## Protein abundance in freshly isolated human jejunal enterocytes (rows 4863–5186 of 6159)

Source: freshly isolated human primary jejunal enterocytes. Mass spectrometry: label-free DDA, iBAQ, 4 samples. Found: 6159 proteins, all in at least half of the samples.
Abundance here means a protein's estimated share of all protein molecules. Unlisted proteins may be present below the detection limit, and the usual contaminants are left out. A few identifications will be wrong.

Protrudin (ZFYVE27): 1.7 ppm, seen in 3 of 4; Cyclin-D1-binding protein 1 (CCNDBP1): 1.7 ppm, seen in 3 of 4; Mesoderm induction early response protein 1 (MIER1): 1.7 ppm, seen in 3 of 4; TRAF family member-associated NF-kappa-B activator (TANK): 1.7 ppm; Hemoglobin subunit gamma-1 (HBG1): 1.7 ppm, seen in 2 of 4; Heparan sulfate 2-O-sulfotransferase 1 (Hs2st1): 1.7 ppm, seen in 3 of 4; CLIP-associating protein 2 (CLASP2): 1.7 ppm; Protocadherin Fat 1 (FAT1): 1.7 ppm; tRNA 2'-phosphotransferase 1 (TRPT1): 1.7 ppm, seen in 2 of 4; Arf-GAP with Rho-GAP domain, ANK repeat and PH domain-containing protein 1 (ARAP1): 1.7 ppm; WD repeat-containing protein 43 (WDR43): 1.7 ppm; Refilin-A (RFLNA): 1.7 ppm, seen in 3 of 4; Influenza virus NS1A-binding protein (IVNS1ABP): 1.7 ppm, seen in 3 of 4; Surfeit locus protein 6 (SURF6): 1.7 ppm, seen in 3 of 4; Acetyl-CoA carboxylase 1 (ACACA): 1.7 ppm; Dual specificity protein kinase CLK3 (CLK3): 1.7 ppm, seen in 3 of 4; Rab-3A-interacting protein (RAB3IP): 1.7 ppm; Transmembrane protein 141 (TMEM141): 1.7 ppm, seen in 2 of 4; Activating signal cointegrator 1 complex subunit 3 (ASCC3): 1.7 ppm; Ribosomal protein S6 kinase beta-2 (RPS6KB2): 1.7 ppm, seen in 3 of 4; E3 ubiquitin-protein ligase CBL (CBL): 1.7 ppm; Phosphatidylinositol 3,4,5-trisphosphate 5-phosphatase 2 (INPPL1): 1.7 ppm, seen in 3 of 4; RNA polymerase-associated protein RTF1 homolog (RTF1): 1.7 ppm, seen in 3 of 4.
General transcription factor IIF subunit 1 (GTF2F1): 1.7 ppm; GDP-fucose protein O-fucosyltransferase 2 (POFUT2): 1.7 ppm, seen in 3 of 4; tRNA (adenine(58)-N(1))-methyltransferase catalytic subunit TRMT61A (TRMT61A): 1.7 ppm, seen in 2 of 4; Ribosome-releasing factor 2, mitochondrial (GFM2): 1.7 ppm, seen in 3 of 4; Thromboxane-A synthase (TBXAS1): 1.7 ppm, seen in 3 of 4; DENN domain-containing protein 1C (DENND1C): 1.7 ppm, seen in 3 of 4; Glucocorticoid modulatory element-binding protein 1 (Gmeb1): 1.7 ppm, seen in 3 of 4; Epidermal growth factor receptor kinase substrate 8-like protein 1 (EPS8L1): 1.7 ppm, seen in 3 of 4; Alpha-1,3-mannosyl-glycoprotein 4-beta-N-acetylglucosaminyltransferase A (MGAT4A): 1.7 ppm; Protein ELYS (AHCTF1): 1.7 ppm; DNA mismatch repair protein Msh2 (MSH2): 1.7 ppm; Rho-associated protein kinase 1 (ROCK1): 1.7 ppm; TRAF-type zinc finger domain-containing protein 1 (TRAFD1): 1.7 ppm, seen in 3 of 4; CWF19-like protein 1 (CWF19L1): 1.7 ppm; E3 ubiquitin-protein ligase listerin (LTN1): 1.6 ppm; Peroxisomal membrane protein PMP34 (SLC25A17): 1.6 ppm, seen in 2 of 4; Pleckstrin homology domain-containing family A member 5 (PLEKHA5): 1.6 ppm; Ubiquitin-like protein 7 (UBL7): 1.6 ppm, seen in 3 of 4; Protein IMPACT (IMPACT): 1.6 ppm, seen in 3 of 4; Pre-B-cell leukemia transcription factor 1 (Pbx1): 1.6 ppm, seen in 2 of 4; Rab15 effector protein (REP15): 1.6 ppm, seen in 3 of 4; Histone acetyltransferase p300 (EP300): 1.6 ppm, seen in 3 of 4; DNA topoisomerase I, mitochondrial (TOP1MT): 1.6 ppm.
Zinc finger CCCH domain-containing protein 18 (ZC3H18): 1.6 ppm; Steroid hormone receptor ERR1 (ESRRA): 1.6 ppm; tRNA (guanine(10)-N(2))-methyltransferase TRMT11 (TRMT11): 1.6 ppm, seen in 3 of 4; Ribosomal RNA small subunit methyltransferase NEP1 (EMG1): 1.6 ppm, seen in 3 of 4; GRB10-interacting GYF protein 2 (GIGYF2): 1.6 ppm; BAG family molecular chaperone regulator 4 (BAG4): 1.6 ppm, seen in 3 of 4; Zinc finger protein 384 (ZNF384): 1.6 ppm, seen in 2 of 4; Serine/threonine-protein phosphatase 1 regulatory subunit 10 (PPP1R10): 1.6 ppm; Glia-derived nexin (SERPINE2): 1.6 ppm; General transcription factor IIH subunit 2 (GTF2H2/GTF2H2C): 1.6 ppm; Protein RRP5 homolog (PDCD11): 1.6 ppm; Protein mago nashi homolog (MAGOH): 1.6 ppm, seen in 3 of 4; Stromal interaction molecule 2 (STIM2): 1.6 ppm, seen in 3 of 4; StAR-related lipid transfer protein 7, mitochondrial (STARD7): 1.6 ppm, seen in 2 of 4; Interferon-induced helicase C domain-containing protein 1 (IFIH1): 1.6 ppm; RRP15-like protein (RRP15): 1.6 ppm; Msx2-interacting protein (SPEN): 1.6 ppm; Zinc finger C3HC-type protein 1 (ZC3HC1): 1.6 ppm; NFATC2-interacting protein (NFATC2IP): 1.6 ppm, seen in 3 of 4; A-kinase anchor protein 8 (AKAP8): 1.6 ppm; Cell surface hyaluronidase CEMIP2 (CEMIP2): 1.6 ppm; Formin-like protein 1 (FMNL1): 1.6 ppm; mRNA-decapping enzyme 1A (DCP1A): 1.6 ppm.
Alpha-2-antiplasmin (SERPINF2): 1.6 ppm, seen in 2 of 4; Signal transducer and activator of transcription 5B (STAT5B): 1.6 ppm; Gem-associated protein 2 (GEMIN2): 1.6 ppm, seen in 2 of 4; RNA polymerase-associated protein LEO1 (LEO1): 1.6 ppm, seen in 3 of 4; 7SK snRNA methylphosphate capping enzyme (MEPCE): 1.6 ppm; Nucleotide sugar transporter SLC35D2 (SLC35D2): 1.6 ppm, seen in 3 of 4; Protein zyg-11 homolog B (ZYG11B): 1.6 ppm, seen in 3 of 4; Rho GTPase-activating protein 12 (ARHGAP12): 1.6 ppm; Ubiquitin carboxyl-terminal hydrolase 3 (USP3): 1.6 ppm, seen in 3 of 4; E3 ubiquitin-protein ligase TRIM32 (TRIM32): 1.6 ppm, seen in 3 of 4; Caspase-4 (CASP4): 1.6 ppm; Kinesin-like protein KIF21A (KIF21A): 1.6 ppm; Rho guanine nucleotide exchange factor 12 (ARHGEF12): 1.6 ppm; Membrane-bound transcription factor site-1 protease (MBTPS1): 1.6 ppm, seen in 2 of 4; Hexokinase-2 (HK2): 1.5 ppm; Uveal autoantigen with coiled-coil domains and ankyrin repeats (UACA): 1.5 ppm; L-aminoadipate-semialdehyde dehydrogenase-phosphopantetheinyl transferase (AASDHPPT): 1.5 ppm, seen in 3 of 4; Ribonuclease P protein subunit p38 (RPP38): 1.5 ppm, seen in 3 of 4; Spindlin-1 (SPIN1/SPIN3): 1.5 ppm; Zinc finger protein 830 (ZNF830): 1.5 ppm; DEP domain-containing protein 7 (DEPDC7): 1.5 ppm, seen in 3 of 4; Dedicator of cytokinesis protein 1 (DOCK1): 1.5 ppm; Pre-mRNA-splicing factor SYF1 (XAB2): 1.5 ppm, seen in 3 of 4.
Interferon gamma receptor 1 (IFNGR1): 1.5 ppm, seen in 3 of 4; Myotubularin-related protein 10 (MTMR10): 1.5 ppm; Membrane-associated guanylate kinase, WW and PDZ domain-containing protein 1 (MAGI1): 1.5 ppm; Focal adhesion kinase 1 (PTK2): 1.5 ppm; Oxysterol-binding protein-related protein 1 (OSBPL1A): 1.5 ppm; Exonuclease 3'-5' domain-containing protein 2 (EXD2): 1.5 ppm; Sarcolemmal membrane-associated protein (SLMAP): 1.5 ppm; Methionyl-tRNA formyltransferase, mitochondrial (MTFMT): 1.5 ppm, seen in 2 of 4; Elongator complex protein 2 (ELP2): 1.5 ppm; E3 ubiquitin-protein ligase LRSAM1 (LRSAM1): 1.5 ppm; Bridge-like lipid transfer protein family member 3B (BLTP3B): 1.5 ppm, seen in 3 of 4; HEAT repeat-containing protein 5B (HEATR5B): 1.5 ppm; Protein FAM13A (FAM13A): 1.5 ppm; Nuclear cap-binding protein subunit 3 (NCBP3): 1.5 ppm; Peptidylprolyl isomerase domain and WD repeat-containing protein 1 (PPWD1): 1.5 ppm, seen in 3 of 4; Mitotic deacetylase-associated SANT domain protein (MIDEAS): 1.5 ppm, seen in 3 of 4; Mitogen-activated protein kinase kinase kinase 7 (Map3k7): 1.5 ppm, seen in 3 of 4; C4b-binding protein alpha chain (C4BPA): 1.5 ppm, seen in 2 of 4; Transmembrane channel-like protein 5 (TMC5): 1.5 ppm, seen in 3 of 4; Ubiquinol-cytochrome c reductase complex assembly factor 4 (UQCC4): 1.5 ppm, seen in 2 of 4; Kinesin light chain 2 (KLC2): 1.5 ppm; Probable ATP-dependent RNA helicase DDX47 (DDX47): 1.5 ppm; Cohesin subunit SA-1 (STAG1): 1.5 ppm, seen in 3 of 4.
PTB domain-containing engulfment adapter protein 1 (GULP1): 1.5 ppm, seen in 2 of 4; POU domain, class 2, transcription factor 1 (POU2F1/POU2F3/POU2F2): 1.5 ppm, seen in 3 of 4; Neutrophil cytosol factor 1 (NCF1/NCF1B/NCF1C): 1.5 ppm, seen in 2 of 4; Retinoic acid receptor RXR-beta (Rxrb): 1.5 ppm, seen in 3 of 4; Sorting nexin-8 (SNX8): 1.5 ppm, seen in 3 of 4; Mitochondrial import inner membrane translocase subunit Tim22 (TIMM22): 1.5 ppm; Major prion protein (PRNP): 1.5 ppm, seen in 2 of 4; Semaphorin-3B (SEMA3B): 1.5 ppm, seen in 3 of 4; 12S rRNA N(4)-cytidine methyltransferase METTL15 (METTL15): 1.5 ppm, seen in 3 of 4; Checkpoint protein HUS1 (HUS1): 1.5 ppm, seen in 3 of 4; Guanine nucleotide-binding protein G(i) subunit alpha-1 (GNAI1): 1.5 ppm; WD repeat-containing protein 46 (WDR46): 1.5 ppm; Cerebellar degeneration-related protein 2 (CDR2): 1.5 ppm; Methyl-CpG-binding domain protein 1 (MBD1): 1.5 ppm; Transcription initiation factor TFIID subunit 5 (TAF5): 1.5 ppm, seen in 3 of 4; Heat shock 70 kDa protein 13 (HSPA13): 1.5 ppm; Fatty acid 2-hydroxylase (FA2H): 1.5 ppm, seen in 2 of 4; DEP domain-containing mTOR-interacting protein (DEPTOR): 1.5 ppm; Protein KHNYN (KHNYN): 1.5 ppm; Neutral alpha-glucosidase C (GANC): 1.5 ppm, seen in 3 of 4; Laminin subunit alpha-3 (LAMA3): 1.4 ppm; Serine/threonine-protein phosphatase 2B catalytic subunit beta isoform (PPP3CB): 1.4 ppm, seen in 2 of 4; Glucocorticoid receptor (NR3C1): 1.4 ppm.
Mediator of RNA polymerase II transcription subunit 22 (MED22): 1.4 ppm, seen in 2 of 4; Neuroendocrine convertase 1 (PCSK1): 1.4 ppm; WD repeat-containing protein 26 (Wdr26): 1.4 ppm, seen in 3 of 4; Beta-mannosidase (MANBA): 1.4 ppm; Neurabin-2 (PPP1R9B): 1.4 ppm; Alpha-L-iduronidase (IDUA): 1.4 ppm, seen in 2 of 4; Rho GTPase-activating protein 35 (ARHGAP35): 1.4 ppm; Terminal nucleotidyltransferase 5A (TENT5A): 1.4 ppm; Integrin beta-7 (ITGB7): 1.4 ppm, seen in 3 of 4; Rho GTPase-activating protein 26 (ARHGAP26): 1.4 ppm, seen in 3 of 4; Myelin expression factor 2 (MYEF2): 1.4 ppm, seen in 3 of 4; Laminin subunit alpha-5 (LAMA5): 1.4 ppm; RecQ-like DNA helicase BLM (BLM): 1.4 ppm; Tyrosine-protein kinase Yes (YES1): 1.4 ppm; DNA ligase 3 (LIG3): 1.4 ppm; Diphosphoinositol polyphosphate phosphohydrolase 2 (NUDT4): 1.4 ppm, seen in 3 of 4; Tubulin-specific chaperone E (TBCE): 1.4 ppm; Endosome/lysosome-associated apoptosis and autophagy regulator 1 (ELAPOR1): 1.4 ppm; Dual specificity testis-specific protein kinase 2 (TESK2): 1.4 ppm, seen in 3 of 4; E3 ubiquitin-protein ligase TRIM4 (TRIM4): 1.4 ppm, seen in 3 of 4; Fibrinogen alpha chain (FGA): 1.4 ppm; Diacylglycerol kinase zeta (DGKZ): 1.4 ppm, seen in 2 of 4; Phosphatidate cytidylyltransferase, mitochondrial (TAMM41): 1.4 ppm, seen in 3 of 4.
Peroxisomal membrane protein PEX13 (PEX13): 1.4 ppm, seen in 2 of 4; Disintegrin and metalloproteinase domain-containing protein 9 (ADAM9): 1.4 ppm; Guanine nucleotide-binding protein subunit beta-like protein 1 (GNB1L): 1.4 ppm, seen in 2 of 4; Complement C3 (C3): 1.4 ppm; MAGUK p55 subfamily member 7 (MPP7): 1.4 ppm; Alpha-1,3-mannosyl-glycoprotein 4-beta-N-acetylglucosaminyltransferase B (MGAT4B): 1.4 ppm, seen in 2 of 4; Pyridine nucleotide-disulfide oxidoreductase domain-containing protein 1 (PYROXD1): 1.4 ppm, seen in 3 of 4; Phosducin-like protein 3 (PDCL3): 1.4 ppm, seen in 3 of 4; PH-interacting protein (PHIP): 1.4 ppm; Vitamin D3 receptor (VDR): 1.4 ppm, seen in 3 of 4; Beta-2-syntrophin (SNTB2): 1.4 ppm, seen in 2 of 4; PCI domain-containing protein 2 (PCID2): 1.4 ppm; E3 ubiquitin-protein transferase RMND5A (RMND5A): 1.4 ppm; 5'-3' exoribonuclease 1 (XRN1): 1.4 ppm; Rho guanine nucleotide exchange factor 11 (ARHGEF11): 1.4 ppm; E3 ubiquitin-protein ligase UBR2 (UBR2): 1.4 ppm; Gasdermin-A (GSDMA): 1.4 ppm, seen in 3 of 4; Nucleolar protein 11 (NOL11): 1.4 ppm; DnaJ homolog subfamily C member 1 (DNAJC1): 1.4 ppm; 2-(3-amino-3-carboxypropyl)histidine synthase subunit 1 (DPH1): 1.4 ppm, seen in 2 of 4; Protein mono-ADP-ribosyltransferase PARP9 (PARP9): 1.4 ppm; Exocyst complex component 1 (EXOC1): 1.4 ppm; Liprin-alpha-1 (PPFIA1): 1.4 ppm.
Carboxy-terminal domain RNA polymerase II polypeptide A small phosphatase 1 (CTDSP1): 1.3 ppm, seen in 3 of 4; (E3-independent) E2 ubiquitin-conjugating enzyme (UBE2O): 1.3 ppm; Prostaglandin G/H synthase 1 (PTGS1): 1.3 ppm, seen in 3 of 4; UDP-glucuronosyltransferase 1A8 (UGT1A8/UGT1A9): 1.3 ppm, seen in 3 of 4; Ras-related protein Rab-2B (RAB2B): 1.3 ppm, seen in 2 of 4; BAG family molecular chaperone regulator 3 (BAG3): 1.3 ppm, seen in 3 of 4; Apoptotic protease-activating factor 1 (APAF1): 1.3 ppm; A-kinase anchor protein 8-like (AKAP8L): 1.3 ppm, seen in 3 of 4; Putative E3 ubiquitin-protein ligase UBR7 (UBR7): 1.3 ppm; Bridging integrator 3 (BIN3): 1.3 ppm; TRIO and F-actin-binding protein (TRIOBP): 1.3 ppm; PHD finger protein 3 (PHF3): 1.3 ppm; Gamma-tubulin complex component 2 (TUBGCP2): 1.3 ppm, seen in 3 of 4; Apolipoprotein L1 (APOL1): 1.3 ppm, seen in 2 of 4; Metastasis-associated in colon cancer protein 1 (MACC1): 1.3 ppm; Insulin receptor substrate 2 (IRS2): 1.3 ppm, seen in 2 of 4; Regulatory-associated protein of mTOR (RPTOR): 1.3 ppm, seen in 3 of 4; Ras-related protein Rab-7L1 (RAB29): 1.3 ppm, seen in 3 of 4; Dystonin (DST): 1.3 ppm; TNFAIP3-interacting protein 2 (TNIP2): 1.3 ppm, seen in 3 of 4; Phosphatidylinositol 3-kinase catalytic subunit type 3 (PIK3C3): 1.3 ppm; Phostensin (PPP1R18): 1.3 ppm; Mediator of RNA polymerase II transcription subunit 16 (MED16): 1.3 ppm, seen in 3 of 4.
Chromosome transmission fidelity protein 18 homolog (CHTF18): 1.3 ppm, seen in 2 of 4; F-box only protein 21 (FBXO21): 1.3 ppm; H(+)/Cl(-) exchange transporter 3 (CLCN3): 1.3 ppm, seen in 2 of 4; Plasminogen (PLG): 1.3 ppm; Alpha-1,6-mannosylglycoprotein 6-beta-N-acetylglucosaminyltransferase A (MGAT5): 1.3 ppm; Solute carrier family 12 member 4 (SLC12A4): 1.3 ppm, seen in 3 of 4; Protein mono-ADP-ribosyltransferase PARP12 (PARP12): 1.3 ppm, seen in 3 of 4; E3 ubiquitin-protein ligase synoviolin (SYVN1): 1.3 ppm, seen in 2 of 4; Transcription initiation factor IIE subunit beta (GTF2E2): 1.3 ppm, seen in 3 of 4; Guanine nucleotide-binding protein-like 3 (GNL3): 1.3 ppm, seen in 3 of 4; E3 ubiquitin-protein ligase makorin-2 (MKRN2): 1.3 ppm, seen in 2 of 4; Methionine aminopeptidase 2 (METAP2): 1.3 ppm; Dimethyladenosine transferase 1, mitochondrial (TFB1M): 1.3 ppm; PHD and RING finger domain-containing protein 1 (PHRF1): 1.3 ppm; Cx9C motif-containing protein 4 (CMC4): 1.3 ppm, seen in 3 of 4; Mitochondrial adenyl nucleotide antiporter SLC25A23 (Slc25a23): 1.3 ppm, seen in 3 of 4; Pantothenate kinase 1 (PANK1): 1.3 ppm, seen in 2 of 4; Steroid receptor RNA activator 1 (SRA1): 1.3 ppm, seen in 3 of 4; Ankyrin repeat domain-containing protein SOWAHC (SOWAHC): 1.3 ppm, seen in 3 of 4; Myosin phosphatase Rho-interacting protein (MPRIP): 1.3 ppm; Phosphatase and actin regulator 2 (PHACTR2): 1.3 ppm; Pachytene checkpoint protein 2 homolog (TRIP13): 1.3 ppm, seen in 2 of 4; N-alpha-acetyltransferase 25, NatB auxiliary subunit (NAA25): 1.3 ppm.
General transcription factor 3C polypeptide 5 (GTF3C5): 1.3 ppm, seen in 3 of 4; Pleckstrin homology domain-containing family A member 1 (PLEKHA1): 1.2 ppm; Receptor-type tyrosine-protein phosphatase eta (PTPRJ): 1.2 ppm, seen in 3 of 4; Bromodomain-containing protein 7 (BRD7): 1.2 ppm; Histone deacetylase 7 (HDAC7): 1.2 ppm, seen in 3 of 4; Cytosolic 10-formyltetrahydrofolate dehydrogenase (ALDH1L1): 1.2 ppm; Retinoic acid receptor RXR-alpha (RXRA): 1.2 ppm, seen in 3 of 4; Collagen alpha-1(XIV) chain (COL14A1): 1.2 ppm, seen in 2 of 4; Microtubule-associated tumor suppressor 1 (MTUS1): 1.2 ppm, seen in 3 of 4; Lecithin retinol acyltransferase (LRAT): 1.2 ppm, seen in 3 of 4; GATOR2 complex protein MIOS (MIOS): 1.2 ppm, seen in 3 of 4; Intermembrane lipid transfer protein VPS13C (VPS13C): 1.2 ppm; Integrin beta-5 (ITGB5): 1.2 ppm, seen in 3 of 4; Alpha-synuclein (SNCA): 1.2 ppm, seen in 3 of 4; Y-box-binding protein 3 (YBX3): 1.2 ppm, seen in 2 of 4; Ubiquitin carboxyl-terminal hydrolase 19 (USP19): 1.2 ppm; ADP-ribosylation factor-binding protein GGA3 (GGA3): 1.2 ppm, seen in 3 of 4; GTPase IMAP family member 5 (GIMAP5): 1.2 ppm, seen in 3 of 4; Nipped-B-like protein (NIPBL): 1.2 ppm; Protein rogdi homolog (ROGDI): 1.2 ppm, seen in 2 of 4; Lipase maturation factor 1 (LMF1): 1.2 ppm, seen in 2 of 4; Fibroleukin (FGL2): 1.2 ppm; Zinc finger protein 638 (ZNF638): 1.2 ppm.
WD repeat-containing protein 37 (WDR37): 1.2 ppm, seen in 3 of 4; Desmoglein-3 (DSG3): 1.2 ppm, seen in 3 of 4; Immunoglobulin heavy constant gamma 3 (IGHG3): 1.2 ppm, seen in 3 of 4; Cytosolic phospholipase A2 gamma (PLA2G4C): 1.2 ppm, seen in 2 of 4; N-acyl-phosphatidylethanolamine-hydrolyzing phospholipase D (NAPEPLD): 1.2 ppm, seen in 2 of 4; WD and tetratricopeptide repeats protein 1 (WDTC1): 1.2 ppm, seen in 2 of 4; Multivesicular body subunit 12B (MVB12B): 1.2 ppm, seen in 2 of 4; G protein pathway suppressor 2 (GPS2): 1.2 ppm, seen in 2 of 4; Plasma membrane calcium-transporting ATPase 4 (ATP2B4): 1.2 ppm; MAU2 chromatid cohesion factor homolog (MAU2): 1.2 ppm, seen in 3 of 4; Inositol 1,4,5-trisphosphate-gated calcium channel ITPR2 (ITPR2): 1.2 ppm; Calcium/calmodulin-dependent protein kinase kinase 2 (CAMKK2): 1.2 ppm, seen in 3 of 4; Pre-mRNA-splicing factor 18 (PRPF18): 1.2 ppm; E3 ubiquitin-protein ligase BRE1B (RNF40): 1.2 ppm; Kinesin light chain 1 (KLC1): 1.2 ppm; Alpha-2-HS-glycoprotein (AHSG): 1.2 ppm, seen in 2 of 4; Transcription initiation protein SPT3 homolog (SUPT3H): 1.2 ppm, seen in 2 of 4; E3 ubiquitin-protein ligase makorin-1 (MKRN1): 1.2 ppm, seen in 2 of 4; General transcription factor 3C polypeptide 4 (GTF3C4): 1.2 ppm; WD repeat-containing protein 74 (WDR74): 1.2 ppm, seen in 2 of 4; Dedicator of cytokinesis protein 2 (DOCK2): 1.2 ppm; Oxysterol-binding protein-related protein 7 (OSBPL7): 1.2 ppm, seen in 2 of 4; PRKCA-binding protein (PICK1): 1.2 ppm, seen in 3 of 4.
GPI ethanolamine phosphate transferase 1 (PIGN): 1.2 ppm; Calmin (CLMN): 1.2 ppm, seen in 3 of 4; E3 ubiquitin-protein ligase HECTD1 (HECTD1): 1.2 ppm; E3 ubiquitin-protein ligase SMURF1 (Smurf1): 1.2 ppm; Ferroportin (SLC40A1): 1.2 ppm, seen in 2 of 4; Uncharacterized protein C1orf122 (C1orf122): 1.2 ppm, seen in 2 of 4; DNA fragmentation factor subunit beta (DFFB): 1.2 ppm, seen in 2 of 4; RanBP2-like and GRIP domain-containing protein 3 (RGPD3): 1.2 ppm; Elongation factor 1-alpha 2 (EEF1A2): 1.2 ppm, seen in 2 of 4; Regulator of nonsense transcripts 2 (UPF2): 1.2 ppm; ATP-dependent RNA helicase DDX50 (DDX50): 1.2 ppm, seen in 3 of 4; Coiled-coil domain-containing protein 86 (CCDC86): 1.2 ppm; Intersectin-1 (ITSN1): 1.2 ppm; Splicing factor C9orf78 (C9orf78): 1.1 ppm, seen in 3 of 4; Krueppel-like factor 16 (KLF16): 1.1 ppm, seen in 3 of 4; CD59 glycoprotein (CD59): 1.1 ppm, seen in 2 of 4; Differentially expressed in FDCP 6 homolog (DEF6): 1.1 ppm; ATP-dependent RNA helicase DDX19B (DDX19B): 1.1 ppm, seen in 3 of 4; Myeloid cell nuclear differentiation antigen (MNDA): 1.1 ppm, seen in 3 of 4; Lysine-specific demethylase 9 (RSBN1): 1.1 ppm, seen in 3 of 4; tRNA N6-adenosine threonylcarbamoyltransferase, mitochondrial (OSGEPL1): 1.1 ppm, seen in 2 of 4; Prolyl 4-hydroxylase subunit alpha-1 (P4HA1): 1.1 ppm; D-glucuronyl C5-epimerase (GLCE): 1.1 ppm.
Cytoplasmic 60S subunit biogenesis factor ZNF622 (ZNF622): 1.1 ppm; Nonsense-mediated mRNA decay factor SMG5 (SMG5): 1.1 ppm, seen in 2 of 4; Zinc finger CCHC-type and RNA-binding motif-containing protein 1 (ZCRB1): 1.1 ppm, seen in 3 of 4; Eukaryotic translation initiation factor 2D (EIF2D): 1.1 ppm, seen in 3 of 4; Receptor-type tyrosine-protein phosphatase epsilon (PTPRE): 1.1 ppm; Transcriptional repressor CTCF (CTCF): 1.1 ppm; Adipose-secreted signaling protein (ADISSP): 1.1 ppm, seen in 3 of 4; Tetratricopeptide repeat protein 7A (TTC7A): 1.1 ppm; Max-like protein X (MLX): 1.1 ppm, seen in 2 of 4; GTPase IMAP family member 7 (GIMAP7): 1.1 ppm, seen in 3 of 4; RNA demethylase ALKBH5 (ALKBH5): 1.1 ppm, seen in 3 of 4; Molybdopterin synthase catalytic subunit (MOCS2): 1.1 ppm, seen in 2 of 4; Protein 4.2 (EPB42): 1.1 ppm, seen in 3 of 4; Ubiquitin carboxyl-terminal hydrolase 8 (USP8): 1.1 ppm; PIH1 domain-containing protein 1 (PIH1D1): 1.1 ppm, seen in 2 of 4; Proteasome assembly chaperone 1 (PSMG1): 1.1 ppm; Phosphatidylinositol-3,5-bisphosphate 3-phosphatase MTMR3 (MTMR3): 1.1 ppm, seen in 3 of 4; Serine/threonine-protein phosphatase 4 regulatory subunit 3B (PPP4R3B): 1.1 ppm, seen in 3 of 4; Rab GTPase-binding effector protein 1 (RABEP1): 1.1 ppm, seen in 3 of 4; Palmitoyltransferase ZDHHC21 (ZDHHC21): 1.1 ppm, seen in 2 of 4; Mitochondrial basic amino acids transporter (SLC25A29): 1.1 ppm, seen in 3 of 4; Sortilin-related receptor (SORL1): 1.1 ppm; Ribosome biogenesis protein BMS1 homolog (BMS1): 1.1 ppm.
DNA-directed RNA polymerase II subunit RPB4 (Polr2d): 1.1 ppm, seen in 2 of 4; Dynein axonemal assembly factor 10 (DNAAF10): 1.1 ppm, seen in 3 of 4.